Staphylococcus aureus DNA topoisomerase 4 subunit B (parE) [Q2FYS5]

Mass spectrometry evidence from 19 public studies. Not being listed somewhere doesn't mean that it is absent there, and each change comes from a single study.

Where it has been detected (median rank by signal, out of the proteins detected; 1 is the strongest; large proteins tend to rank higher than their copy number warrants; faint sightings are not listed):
  cultured cells [no. 470 of 1400 (18 studies, middle half 430 to 560)]

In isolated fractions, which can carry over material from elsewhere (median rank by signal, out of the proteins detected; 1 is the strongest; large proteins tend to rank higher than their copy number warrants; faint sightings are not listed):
  cultured cells, cell surface [no. 160 of 750 (1 study)]

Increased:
  nanopillar surface NW-850-5 vs smooth titanium control surface [Staphylococcus aureus Newman cells recovered from titanium discs after 24 h]: 1.6x (n=3)
  monensin-resistant mutant 1 vs susceptible parent strain [Staphylococcus aureus USA300 JE2 strains grown in Mueller-Hinton broth]: 1.5x (n=2)
  monensin-resistant mutant 2 vs susceptible parent strain [Staphylococcus aureus USA300 JE2 strains grown in Mueller-Hinton broth]: 1.4x (n=2)
  monensin-resistant mutant 3 vs susceptible parent strain [Staphylococcus aureus USA300 JE2 strains grown in Mueller-Hinton broth]: 2x (n=2)
  monensin-resistant mutant 4 vs susceptible parent strain [Staphylococcus aureus USA300 JE2 strains grown in Mueller-Hinton broth]: 1.5x (n=2)
  growth in milk vs growth on bovine serum [Staphylococcus aureus JE2 (MRSA) cultures grown on agar]: 1.6x (n=5)

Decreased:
  16 h vs 3 h of growth [cells of Staphylococcus aureus USA300 LAC grown in TSB]: 1.7x (n=4)

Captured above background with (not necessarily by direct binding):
  ABP4 probe (2 uM) vs DMSO [activity-based probe pull-downs from Staphylococcus aureus cells]: 5.2x (n=3)
  ABP4 probe (5 uM) vs DMSO [activity-based probe pull-downs from Staphylococcus aureus cells]: 8x (n=3)

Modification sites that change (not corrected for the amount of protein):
  T181 phosphorylation (Q2FYS5): acidic pH 5.5 vs pH 7.4, wild type [Staphylococcus aureus NCTC 8325 cells]: 1.5x higher (n=4)